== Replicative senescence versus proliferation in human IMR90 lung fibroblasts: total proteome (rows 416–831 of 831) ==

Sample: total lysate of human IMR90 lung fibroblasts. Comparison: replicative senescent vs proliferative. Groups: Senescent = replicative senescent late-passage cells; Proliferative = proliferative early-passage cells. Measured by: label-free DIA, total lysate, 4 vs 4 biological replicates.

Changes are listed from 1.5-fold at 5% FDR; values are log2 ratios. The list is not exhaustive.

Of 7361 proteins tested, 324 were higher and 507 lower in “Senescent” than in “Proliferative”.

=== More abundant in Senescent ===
  MAP1A  +0.7
  MYO18A  +0.7
  GALC  +0.7
  FGD4  +0.7
  FTL  +0.7
  ALDH6A1  +0.7
  JCAD  +0.7
  CLU  +0.7
  SLC38A7  +0.7
  EDIL3  +0.7
  SDHD  +0.7
  TST  +0.7
  ACSF2  +0.7
  ABCC4  +0.7
  POSTN  +0.7
  USP35  +0.7
  TXNRD2  +0.7
  TMEM205  +0.7
  GLB1  +0.7
  WFS1  +0.7
  HFE  +0.7
  ANO10  +0.7
  BBS2  +0.7
  PRSS23  +0.7
  MINK1  +0.7
  SFXN3  +0.7
  DKK3  +0.7
  SOD3  +0.7
  SLC16A4  +0.7
  ANKH  +0.7
  PMM1  +0.7
  CRAT  +0.7
  B3GNT9  +0.7
  MGST1  +0.7
  SYNGR2  +0.7
  CROT  +0.7
  CCND1  +0.7
  CMBL  +0.7
  LMOD1  +0.7
  LMF1  +0.7
  ZSCAN18  +0.7
  MAN1C1  +0.7
  DECR2  +0.7
  MFSD6  +0.7
  PYROXD2  +0.7
  SERPINB2  +0.7
  C18orf32  +0.7
  LACTB  +0.7
  GSTK1  +0.7
  VAT1  +0.7
  BPGM  +0.7
  RAB29  +0.7
  ACAA1  +0.7
  TRAF3  +0.7
  HEXA  +0.7
  SELENOM  +0.6
  CD9  +0.6
  EPB41L5  +0.6
  NUDT18  +0.6
  PDE5A  +0.6
  TMEM62  +0.6
  PDCD4  +0.6
  MFSD5  +0.6
  PSTPIP2  +0.6
  MEST  +0.6
  RAB30  +0.6
  GDF15  +0.6
  HIGD2A  +0.6
  METTL8  +0.6
  MFSD8  +0.6
  AK3  +0.6
  BCAT2  +0.6
  SDR39U1  +0.6
  PARP4  +0.6
  FKBP1A  +0.6
  LIPA  +0.6
  ABCD1  +0.6
  CPQ  +0.6
  TCIRG1  +0.6
  SLC25A1  +0.6
  PLEKHM2  +0.6
  PSAP  +0.6
  STXBP2  +0.6
  TMTC1  +0.6
  COQ10B  +0.6
  PSMB10  +0.6
  CISD1  +0.6
  EHHADH  +0.6
  DOCK6  +0.6
  SLC27A1  +0.6
  SARDH  +0.6
  H6PD  +0.6
  SLC35A1  +0.6
  CDKN1A  +0.6
  MAPRE3  +0.6
  OSBPL3  +0.6
  SCAMP4  +0.6
  NID2  +0.6
  TAP1  +0.6
  CDCP1  +0.6
  PCDHGA12  +0.6
  NTN4  +0.6
  KCTD12  +0.6
  DNASE2  +0.6
  IVD  +0.6
  TRAK2  +0.6
  AKR1B1  +0.6
  TIGAR  +0.6
  PLOD2  +0.6
  RHBDF1  +0.6
  MGST3  +0.6
  GABARAPL1  +0.6
  PGK2  +0.6
  LAMTOR3  +0.6
  COL6A2  +0.6
  HIP1R  +0.6
  STIM1  +0.6
  SCRN2  +0.6
  HSDL2  +0.6
  NIPAL3  +0.6
  PON2  +0.6
  HIBADH  +0.6
  AHNAK  +0.6
  HMGCL  +0.6
  SNTB1  +0.6
  AGRN  +0.6
  CTSA  +0.6
  SLC22A4  +0.6
  DYNC2LI1  +0.6
  HTRA1  +0.6
  EVI5L  +0.6

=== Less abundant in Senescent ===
  ZWINT  -0.9
  POC5  -0.9
  ZNF511  -0.9
  CIP2A  -0.9
  DSCC1  -0.9
  CASP2  -0.9
  RFC3  -0.9
  RFC4  -0.9
  RIF1  -0.9
  BDKRB1  -0.9
  GALNT3  -0.9
  AKAP12  -0.9
  SOCS5  -0.9
  UBR7  -0.9
  DSN1  -0.9
  BEND3  -0.9
  MMS22L  -0.9
  PRDM8  -0.9
  DDX39A  -0.9
  NAB2  -0.9
  CYB5R2  -0.9
  RFC2  -0.9
  CDK2  -0.9
  HAT1  -0.9
  H2BC12L  -0.9
  DNAJC9  -0.9
  SSBP3  -0.9
  H1-5  -0.9
  ORC3  -0.9
  LIG1  -0.9
  RTTN  -0.9
  CENPF  -0.9
  KAZN  -0.9
  FOSL2  -0.9
  FAM111A  -0.9
  STMN1  -0.9
  CIZ1  -0.9
  ADNP2  -0.9
  TEX30  -0.9
  CRIM1  -0.9
  CCN2  -0.9
  SUZ12  -0.9
  MYEF2  -0.9
  PDGFRA  -0.9
  GPATCH11  -0.9
  ZNF830  -0.9
  NMRAL1  -0.8
  GFRA1  -0.8
  RFC1  -0.8
  ARRDC3  -0.8
  SDC1  -0.8
  RBL1  -0.8
  TTK  -0.8
  PXK  -0.8
  ZNF185  -0.8
  EXOSC9  -0.8
  FEN1  -0.8
  FKBP5  -0.8
  IQGAP3  -0.8
  RFC5  -0.8
  ECT2  -0.8
  ORC5  -0.8
  RB1  -0.8
  CCDC85B  -0.8
  CTTNBP2  -0.8
  MSH2  -0.8
  BRD1  -0.8
  MSH6  -0.8
  RNF130  -0.8
  THAP11  -0.8
  ERCC6L  -0.8
  ENPP1  -0.8
  SAAL1  -0.8
  SYT11  -0.8
  LBR  -0.8
  LIN54  -0.8
  SPHK1  -0.8
  RCOR1  -0.8
  DCTPP1  -0.8
  UNG  -0.8
  WDR62  -0.8
  H1-2  -0.8
  CEP55  -0.8
  RNASEH2B  -0.8
  LRP5  -0.8
  KLHL7  -0.8
  SP2  -0.8
  RCC2  -0.8
  LRWD1  -0.8
  H1-0  -0.8
  DROSHA  -0.8
  CTNNAL1  -0.8
  ORC4  -0.8
  SMC6  -0.8
  ALDH3A2  -0.8
  MBD3  -0.8
  SLC43A3  -0.8
  SYNE2  -0.8
  BMPR1A  -0.8
  SKP2  -0.8
  COL2A1  -0.8
  POLD2  -0.8
  HMGB3  -0.8
  SHROOM2  -0.8
  USP3  -0.8
  SMARCC1  -0.8
  CDH6  -0.8
  ORC2  -0.8
  SMARCD3  -0.8
  TXNDC16  -0.8
  CERK  -0.8
  MAFF  -0.7
  GHDC  -0.7
  KAT8  -0.7
  PSIP1  -0.7
  SCML2  -0.7
  RIOX2  -0.7
  PSRC1  -0.7
  GABPB1  -0.7
  MCMBP  -0.7
  SUPT3H  -0.7
  ASF1A  -0.7
  NPR3  -0.7
  NOLC1  -0.7
  CCDC71L  -0.7
  PLEKHA2  -0.7
  SHMT1  -0.7
  NRF1  -0.7
  SMARCD1  -0.7
  GMEB1  -0.7
  RNASEH2C  -0.7
  SHQ1  -0.7
  TAF9B  -0.7
  SEL1L3  -0.7
  SP3  -0.7
  TLE4  -0.7
  HMGN3  -0.7
  RBBP4  -0.7
  RBMX2  -0.7
  ZCCHC8  -0.7
  SCARA3  -0.7
  TOE1  -0.7
  DCLK2  -0.7
  TMED8  -0.7
  CEMIP  -0.7
  CDK14  -0.7
  ZNF574  -0.7
  DHPS  -0.7
  SIRPA  -0.7
  CBX4  -0.7
  VRK3  -0.7
  EBAG9  -0.7
  WSB2  -0.7
  C5orf24  -0.7
  ZCRB1  -0.7
  FRG1  -0.7
  DHX40  -0.7
  HAUS4  -0.7
  TCEAL4  -0.7
  TRIP13  -0.7
  UTP25  -0.7
  MTA2  -0.7
  TMA16  -0.7
  POLE3  -0.7
  UAP1  -0.7
  YEATS4  -0.7
  MEN1  -0.7
  HMGCR  -0.7
  ZMAT2  -0.7
  PHLDB2  -0.7
  GTF3C5  -0.7
  NDFIP1  -0.7
  H4C1  -0.7
  ATF2  -0.7
  OGFOD1  -0.7
  ISYNA1  -0.7
  TMEM98  -0.7
  AURKA  -0.7
  SIRT1  -0.7
  SPDL1  -0.7
  LRP11  -0.7
  PCIF1  -0.7
  NSMCE2  -0.7
  KNTC1  -0.7
  TUT1  -0.7
  RPA3  -0.7
  LRP12  -0.7
  SPIN1  -0.7
  MPHOSPH6  -0.7
  IFNGR1  -0.7
  BNC2  -0.7
  H2AX  -0.7
  LUC7L  -0.7
  TGFBR1  -0.6
  CMSS1  -0.6
  TGFB1  -0.6
  CDIN1  -0.6
  RSBN1L  -0.6
  RNF19A  -0.6
  EXOSC4  -0.6
  PMS2  -0.6
  SLC1A4  -0.6
  DCUN1D5  -0.6
  XAB2  -0.6
  RRM1  -0.6
  POLR3D  -0.6
  HDAC7  -0.6
  MAFG  -0.6
  NEK6  -0.6
  TCF12  -0.6
  FDFT1  -0.6
  RPA2  -0.6
  QSER1  -0.6
  SLC7A11  -0.6
  NR2F1  -0.6
  EXOSC6  -0.6
  S100A8  -0.6
  DIPK2A  -0.6
  TRIR  -0.6
  HMGB1  -0.6
  NFYC  -0.6
  RBM7  -0.6
  LIG3  -0.6
  NASP  -0.6
  NUDT1  -0.6
  EFS  -0.6
  ZNF281  -0.6
  HMGN1  -0.6
  DMAP1  -0.6
  CWF19L1  -0.6
  RSBN1  -0.6
  RAB28  -0.6
  HDAC2  -0.6
  HAUS6  -0.6
  CTDSP2  -0.6
  DPF3  -0.6
  HPF1  -0.6
  KLF12  -0.6
  EXOSC8  -0.6
  CBX1  -0.6
  CTU1  -0.6
  BUD23  -0.6
  GPR176  -0.6
  SSBP4  -0.6
  MTCL2  -0.6
  YY1  -0.6
  POLDIP3  -0.6
  PTPRF  -0.6
  TAF10  -0.6
  COL13A1  -0.6
  JUND  -0.6
  CBX3  -0.6
  NDE1  -0.6
  UGCG  -0.6
  IREB2  -0.6
  CHD8  -0.6
  GTF3C2  -0.6
  YRDC  -0.6
  ANO1  -0.6
  NDOR1  -0.6
  POLR1G  -0.6
  WDR4  -0.6
  BAZ1B  -0.6
  BAZ1A  -0.6
  RAVER1  -0.6
  ZNF618  -0.6
  SUPT16H  -0.6
  NEDD1  -0.6
  BRD3  -0.6
  E9PCH4, Rap guanine nucleotide exchange factor 6  -0.6
  SSRP1  -0.6
  CLDN4  -0.6
  CHLSN  -0.6
  HAUS5  -0.6
  NXT1  -0.6
  KMT2D  -0.6
  GREM1  -0.6
  CDKN2AIPNL  -0.6
  ADNP  -0.6
  ACTR8  -0.6
  TBX2  -0.6
  ZNF787  -0.6
  PQBP1  -0.6
  RNF149  -0.6
  LMNB1  -0.6